ZEAMMB73_Zm00001d054043 (Binding protein homolog2) in Zea mays

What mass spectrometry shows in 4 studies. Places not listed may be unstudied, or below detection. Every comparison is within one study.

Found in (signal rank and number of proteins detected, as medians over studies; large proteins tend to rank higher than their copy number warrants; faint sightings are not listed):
embryo  rank 240 of 1700 (1 study)
callus  rank 330 of 1400 (1 study)
leaf  rank 610 of 1500 (3 studies, 310 to 660)

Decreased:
low nitrogen (10% N) vs high nitrogen (100% N) [leaves of popcorn inbred line L80 (low nitrogen use efficiency) at V6 stage]: 1.6× (n=3)